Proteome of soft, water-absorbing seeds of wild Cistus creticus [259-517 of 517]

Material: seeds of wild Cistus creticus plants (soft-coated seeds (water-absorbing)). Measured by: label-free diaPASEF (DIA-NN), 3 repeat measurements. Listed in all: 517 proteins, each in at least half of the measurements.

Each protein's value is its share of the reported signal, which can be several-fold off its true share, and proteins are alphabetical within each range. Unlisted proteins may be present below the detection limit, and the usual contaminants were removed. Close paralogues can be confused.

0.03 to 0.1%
ES319_1Z039900v1 (GOLD domain-containing protein); ES319_1Z057300v1 (Polyadenylate-binding protein); ES319_A01G059700v1 (Enoyl reductase (ER) domain-containing protein); ES319_A01G111500v1 (DNA/RNA-binding protein Alba-like domain-containing protein); ES319_A01G136600v1 (ATP synthase subunit d, mitochondrial); ES319_A01G179400v1 (PCI domain-containing protein); ES319_A01G209500v1 (Ozone-responsive stress related protein); ES319_A02G084000v1 (14-3-3 domain-containing protein); ES319_A02G128400v1 (Uncharacterized protein); ES319_A02G161300v1 (Malate dehydrogenase); ES319_A03G048800v1 (UDP-glucuronate decarboxylase); ES319_A03G091200v1 (AAA+ ATPase domain-containing protein); ES319_A03G233600v1 (Eukaryotic translation initiation factor 3 subunit B); ES319_A04G138400v1 (40S ribosomal protein S6); ES319_A05G186400v1 (Glyceraldehyde-3-phosphate dehydrogenase); ES319_A05G263100v1 (Arginase); ES319_A05G280800v1 (Protein disulfide-isomerase); ES319_A05G311000v1 (Adenosine kinase); ES319_A05G376700v1 (40S ribosomal protein S17); ES319_A05G410800v1 (4-hydroxy-4-methyl-2-oxoglutarate aldolase).
ES319_A06G073700v1 (Phosphotransferase); ES319_A06G186600v1 (Uncharacterized protein); ES319_A07G001500v1 (aspartate--tRNA ligase); ES319_A07G111500v1 (SHSP domain-containing protein); ES319_A07G127400v1 (Elongation factor 1-alpha); ES319_A07G155100v1 (60S ribosomal protein L36); ES319_A07G243600v1 (Proteasome subunit beta); ES319_A08G011700v1 (Protein groES); ES319_A08G033600v1 (Uncharacterized protein); ES319_A08G053700v1 (Small ubiquitin-related modifier); ES319_A08G131500v1 (ADP-ribosylation factor); ES319_A08G245700v1 (Nascent polypeptide-associated complex subunit beta); ES319_A09G022700v1 (60S ribosomal export protein NMD3); ES319_A09G105900v1 (Strictosidine synthase conserved region domain-containing protein); ES319_A09G137200v1 (60S ribosomal protein L21); ES319_A09G164800v1 (NAD(P)-binding domain-containing protein); ES319_A09G175400v1 (ERBB-3 BINDING PROTEIN 1); ES319_A09G186200v1 (40S ribosomal protein S7); ES319_A09G215500v1 (60S ribosomal protein L13a); ES319_A10G083900v1 (Uncharacterized protein).
ES319_A10G149100v1 (fructokinase); ES319_A10G163100v1 (EGF-like calcium-binding domain-containing protein); ES319_A10G185400v1 (ATP citrate synthase); ES319_A10G249300v1 (SHSP domain-containing protein); ES319_A11G114400v1 (Ubiquitin-like domain-containing protein); ES319_A11G148200v1 (Uncharacterized protein); ES319_A11G151000v1 (peptidylprolyl isomerase); ES319_A11G212800v1 (Annexin); ES319_A11G318600v1 (UDP-glucose 4,6-dehydratase); ES319_A12G280900v1 (T-complex protein 1 subunit zeta); ES319_A13G003900v1 (NAC-A/B domain-containing protein); ES319_A13G089600v1 (UDP-glucose 6-dehydrogenase); ES319_D02G070800v1 (Dihydrolipoyl dehydrogenase); ES319_D03G156000v1 (Ribosomal protein eL8/eL30/eS12/Gadd45 domain-containing protein); ES319_D05G135500v1 (RuBisCO large subunit-binding protein subunit beta, chloroplastic); ES319_D08G216500v1 (UDP-glucose 4-epimerase); ES319_D11G060100v1 (OBG-type G domain-containing protein); GOBAR_AA00033 (Ribosomal protein L19); GOBAR_AA00166 (T-complex protein 1 subunit gamma); GOBAR_AA00448 (MPN domain-containing protein).
GOBAR_AA01271 (V-type proton ATPase subunit C); GOBAR_AA01923 (Uncharacterized protein); GOBAR_AA02978 (T-complex protein 1 subunit epsilon); GOBAR_AA03088 (Coatomer subunit alpha); GOBAR_AA03925 (protein-synthesizing GTPase); GOBAR_AA05722 (Serine protease EDA2); GOBAR_AA07153 (Citrate synthase); GOBAR_AA07410 (Lactoylglutathione lyase); GOBAR_AA07869 (Alpha-1,4 glucan phosphorylase); GOBAR_AA08138 (Cytochrome c domain-containing protein); GOBAR_AA08478 (glutamate-1-semialdehyde 2,1-aminomutase); GOBAR_AA08494 (Clp R domain-containing protein); GOBAR_AA08567 (Peptidase S9 prolyl oligopeptidase catalytic domain-containing protein); GOBAR_AA09004 (Uncharacterized protein); GOBAR_AA09057 (Plastocyanin-like domain-containing protein); GOBAR_AA09413 (glutathione-disulfide reductase); GOBAR_AA09642 (cAMP-regulated phosphoprotein 19-related protein); GOBAR_AA10112 (Ribosomal protein L22); GOBAR_AA10352 (ATP citrate synthase); GOBAR_AA10358 (Aspartate aminotransferase).
GOBAR_AA10365 (26S proteasome non-ATPase regulatory subunit 1 homolog); GOBAR_AA10669 (Protein groES); GOBAR_AA11459 (MADS-box domain-containing protein); GOBAR_AA11576 (KOW domain-containing protein); GOBAR_AA11961 (Succinate--CoA ligase [ADP-forming] subunit beta, mitochondrial); GOBAR_AA13304 (Uncharacterized protein); GOBAR_AA13973 (Protein disulfide-isomerase); GOBAR_AA14312 (CoA carboxyltransferase N-terminal domain-containing protein); GOBAR_AA14343 (Plasma membrane ATPase); GOBAR_AA14470 (Small nuclear ribonucleoprotein Sm D1); GOBAR_AA14885 (Elongation factor Tu); GOBAR_AA14905 (malate dehydrogenase); GOBAR_AA14920 (ribose-phosphate diphosphokinase); GOBAR_AA14993 (Protein disulfide-isomerase); GOBAR_AA15101 (phosphoenolpyruvate carboxylase); GOBAR_AA15437 (60S ribosomal protein L13); GOBAR_AA15536 (Piwi domain-containing protein); GOBAR_AA15538 (aldehyde dehydrogenase (NAD(+))); GOBAR_AA15828 (NAD-dependent epimerase/dehydratase domain-containing protein); GOBAR_AA15857 (5-methyltetrahydropteroyltriglutamate--homocysteine S-methyltransferase).
GOBAR_AA15942 (NAC-A/B domain-containing protein); GOBAR_AA15972 (Eukaryotic translation initiation factor 2 subunit beta); GOBAR_AA16329 (PdxS/SNZ N-terminal domain-containing protein); GOBAR_AA16590 (26S proteasome regulatory subunit RPN7); GOBAR_AA16763 (Small ribosomal subunit protein uS17 N-terminal domain-containing protein); GOBAR_AA16992 (NTF2 domain-containing protein); GOBAR_AA17175 (Large ribosomal subunit protein uL18 C-terminal eukaryotes domain-containing protein); GOBAR_AA17197 (fructokinase); GOBAR_AA17899 (CRAL-TRIO domain-containing protein); GOBAR_AA17962 (NADH dehydrogenase [ubiquinone] flavoprotein 1, mitochondrial); GOBAR_AA18846 (Acyl-coenzyme A oxidase); GOBAR_AA18879 (Annexin); GOBAR_AA19168 (Histidine kinase/HSP90-like ATPase domain-containing protein); GOBAR_AA19522 (26S proteasome non-ATPase regulatory subunit 4 homolog); GOBAR_AA19574 (Reverse transcriptase domain-containing protein); GOBAR_AA20046 (Sm protein B); GOBAR_AA20682 (Eukaryotic translation initiation factor 3 subunit I); GOBAR_AA20707 (Neutral ceramidase); GOBAR_AA21403 (coproporphyrinogen oxidase); GOBAR_AA21657 (V-type proton ATPase subunit H).
GOBAR_AA21732 (Coatomer subunit beta); GOBAR_AA21826 (eRF1/Pelota-like N-terminal domain-containing protein); GOBAR_AA22040 (Carbonic anhydrase); GOBAR_AA22605 (Clathrin heavy chain); GOBAR_AA22651 (NADH:ubiquinone reductase (H(+)-translocating)); GOBAR_AA22775 (Acireductone dioxygenase); GOBAR_AA22981 (Signal peptidase complex catalytic subunit SEC11); GOBAR_AA23213 (RuvB-like helicase); GOBAR_AA23463 (Beta-glucosidase 44-like); GOBAR_AA23811 (Fibrillarin); GOBAR_AA24377 (dihydroxy-acid dehydratase); GOBAR_AA24930 (PCI domain-containing protein); GOBAR_AA25397 (Translation initiation factor 5A C-terminal domain-containing protein); GOBAR_AA26144 (T-complex protein 1 subunit eta); GOBAR_AA26386 (acetyl-CoA C-acyltransferase); GOBAR_AA27285 (Band 7 domain-containing protein); GOBAR_AA27863 (oligopeptidase A); GOBAR_AA28463 (D-3-phosphoglycerate dehydrogenase); GOBAR_AA28602 (Succinate--CoA ligase [ADP-forming] subunit alpha, mitochondrial); GOBAR_AA28661 (26S proteasome non-ATPase regulatory subunit 2 homolog).
GOBAR_AA28810 (Metal-dependent protein hydrolase); GOBAR_AA29163 (Large ribosomal subunit protein uL4 C-terminal domain-containing protein); GOBAR_AA29643 (Proteasome alpha-type subunits domain-containing protein); GOBAR_AA29821 (DNA damage-binding protein 1); GOBAR_AA30491 (Coatomer subunit beta'); GOBAR_AA31059 (Cation-transporting P-type ATPase C-terminal domain-containing protein); GOBAR_AA31376 (STI1 domain-containing protein); GOBAR_AA31522 (Large ribosomal subunit protein uL15/eL18 domain-containing protein); GOBAR_AA31524 (Enoyl reductase (ER) domain-containing protein); GOBAR_AA32810 (Glucose-1-phosphate adenylyltransferase); GOBAR_AA33178 (alanine transaminase); GOBAR_AA33196 (Uncharacterized protein); GOBAR_AA33876 (Phosphatase PP2A regulatory subunit A/Splicing factor 3B subunit 1-like HEAT repeat domain-containing protein); GOBAR_AA33886 (ADF-H domain-containing protein); GOBAR_AA34366 (lysine--tRNA ligase); GOBAR_AA34947 (60S ribosomal protein L7a); GOBAR_AA35366 (Uncharacterized protein); GOBAR_AA35660 (NADP-dependent oxidoreductase domain-containing protein); GOBAR_AA35730 (Tryptophan synthase beta chain-like PALP domain-containing protein); GOBAR_AA35972 (dihydrolipoyl dehydrogenase).
GOBAR_AA36004 (Carboxypeptidase); GOBAR_AA36220 (EGF-like domain-containing protein); GOBAR_AA36251 (EF-hand domain-containing protein); GOBAR_AA36401 (6-phosphogluconate dehydrogenase, decarboxylating); GOBAR_AA36965 (S-adenosylmethionine synthase); GOBAR_AA37072 (Histidine kinase/HSP90-like ATPase domain-containing protein); GOBAR_AA37486 (E1 ubiquitin-activating enzyme); GOBAR_AA37681 (Pyruvate kinase); GOBAR_AA38118 (Nucleoside diphosphate kinase); GOBAR_AA38607 (Serine hydroxymethyltransferase); GOBAR_AA38631 (Enoyl reductase (ER) domain-containing protein); GOBAR_AA38722 (Tr-type G domain-containing protein); GOBAR_AA39181 (Profilin); GOBAR_AA39287 (Serine hydroxymethyltransferase); GOBAR_AA40419 (UBC core domain-containing protein); PFP-ALPHA (Pyrophosphate--fructose 6-phosphate 1-phosphotransferase subunit alpha).

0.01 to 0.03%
ES319_A01G112900v1 (Endoplasmin homolog); ES319_A01G123300v1 (SCP2 domain-containing protein); ES319_A02G054400v1 (Acyl-CoA dehydrogenase IBR3); ES319_A04G022200v1 (Sugar phosphate transporter domain-containing protein); ES319_A04G102400v1 (TOG domain-containing protein); ES319_A05G185300v1 (Uncharacterized protein); ES319_A05G252000v1 (Sm domain-containing protein); ES319_A05G344200v1 (Fructose-bisphosphate aldolase); ES319_A08G068000v1 (H15 domain-containing protein); ES319_A08G149400v1 (Hyaluronan/mRNA-binding protein domain-containing protein); ES319_A08G243700v1 (W2 domain-containing protein); ES319_A09G060900v1 (DUF3700 domain-containing protein); ES319_A09G088900v1 (Histone H2A); ES319_A10G076700v1 (3-isopropylmalate dehydrogenase); ES319_A10G126900v1 (MPBQ/MBSQ family SAM-binding methyltransferase profile domain-containing protein); ES319_A10G224800v1 (Elongation factor 1-alpha); ES319_A12G241700v1 (V-type proton ATPase subunit E); ES319_A12G274600v1 (Oleosin); ES319_D01G077200v1 (SUI1 domain-containing protein); ES319_D08G254100v1 (NADP-dependent oxidoreductase domain-containing protein); GOBAR_AA00746 (glycine--tRNA ligase); GOBAR_AA02688 (CNH domain-containing protein); GOBAR_AA02819 (Sucrose synthase); GOBAR_AA03242 (Serine/threonine-protein phosphatase 5); GOBAR_AA06810 (Uncharacterized protein); GOBAR_AA07143 (J domain-containing protein); GOBAR_AA07740 (Eukaryotic translation initiation factor 3 subunit C); GOBAR_AA10155 (Uncharacterized protein); GOBAR_AA10817 (NAD(P)-binding domain-containing protein); GOBAR_AA10939 (GB1/RHD3-type G domain-containing protein).
GOBAR_AA11568 (WPP domain-containing protein); GOBAR_AA11792 (Large ribosomal subunit protein uL3c); GOBAR_AA14514 (Ubiquitin carboxyl-terminal hydrolase); GOBAR_AA14933 (AAA+ ATPase domain-containing protein); GOBAR_AA16541 (Eukaryotic translation initiation factor 3 subunit J); GOBAR_AA17206 (TRASH domain-containing protein); GOBAR_AA17541 (U2A'/phosphoprotein 32 family A C-terminal domain-containing protein); GOBAR_AA18310 (14-3-3 domain-containing protein); GOBAR_AA19030 (isopentenyl-diphosphate Delta-isomerase); GOBAR_AA19031 (histidine--tRNA ligase); GOBAR_AA19779 (RNA helicase); GOBAR_AA20330 (Aldehyde dehydrogenase domain-containing protein); GOBAR_AA20403 (Glucose-6-phosphate isomerase); GOBAR_AA21644 (AAA+ ATPase domain-containing protein); GOBAR_AA22345 (ArsA/GET3 Anion-transporting ATPase-like domain-containing protein); GOBAR_AA22442 (Gamma carbonic anhydrase 1, mitochondrial); GOBAR_AA22833 (4-alpha-glucanotransferase); GOBAR_AA23001 (Nop domain-containing protein); GOBAR_AA23468 (Eukaryotic translation initiation factor 3 subunit D); GOBAR_AA23856 (Eukaryotic translation initiation factor 3 subunit G); GOBAR_AA23998 (Sec16 Sec23-binding domain-containing protein); GOBAR_AA24838 (Fumarylacetoacetase); GOBAR_AA25503 (Importin subunit alpha); GOBAR_AA25703 (Coatomer subunit gamma); GOBAR_AA26700 (NADP-dependent oxidoreductase domain-containing protein); GOBAR_AA26875 (Glyceraldehyde-3-phosphate dehydrogenase); GOBAR_AA27914 (Ubiquitin carboxyl-terminal hydrolase); GOBAR_AA28013 (Transcription factor Pur-alpha 1); GOBAR_AA29395 (Cysteine synthase); GOBAR_AA30122 (Pyruvate carboxyltransferase domain-containing protein).
GOBAR_AA30393 (Phosphotransferase); GOBAR_AA30542 (proline--tRNA ligase); GOBAR_AA32565 (Ribosomal protein L37); GOBAR_AA33971 (Beta-galactosidase); GOBAR_AA34337 (5-oxoprolinase); GOBAR_AA34554 (RNA helicase); GOBAR_AA36358 (Aspartate aminotransferase); GOBAR_AA36459 (Triosephosphate isomerase); GOBAR_AA36732 (T-complex protein 1 subunit delta); GOBAR_AA36809 (T-complex protein 1 subunit epsilon); GOBAR_AA37724 ((S)-2-hydroxy-acid oxidase); GOBAR_AA37773 (Calcyclin-binding protein); GOBAR_AA37831 (NADP-dependent oxidoreductase domain-containing protein); GOBAR_AA39754 (Small nuclear ribonucleoprotein Sm D2); GOBAR_AA39981 (AAA+ ATPase domain-containing protein); GOBAR_AA40404 (non-specific serine/threonine protein kinase); GOBAR_AA40457 (RuvB-like helicase).

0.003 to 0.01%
ES319_A01G053100v1 (HTH cro/C1-type domain-containing protein); ES319_A02G014700v1 (YIF1b); ES319_A03G205800v1 (non-specific serine/threonine protein kinase); ES319_A11G067200v1 (V-type proton ATPase subunit D); GOBAR_AA14755 (C3H1-type domain-containing protein); GOBAR_AA28498 (Signal peptidase complex subunit 2).